Chaperonin 60 subunit beta 2, chloroplastic (LOC107915751), Gossypium hirsutum

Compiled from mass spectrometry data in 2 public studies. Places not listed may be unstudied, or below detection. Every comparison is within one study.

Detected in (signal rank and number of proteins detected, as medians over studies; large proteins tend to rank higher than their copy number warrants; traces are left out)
- pollen, uninucleate microspore stage — #35 of 4400 (1 study)
- pollen, binucleate microspore stage — #60 of 4500 (1 study)
- leaf — #140 of 3000 (1 study)
- pollen, tetrad stage — #180 of 4400 (1 study)
- anther — #320 of 3100 (1 study)
- mature pollen — #580 of 4400 (1 study)
- pollen — #520 of 810 (1 study)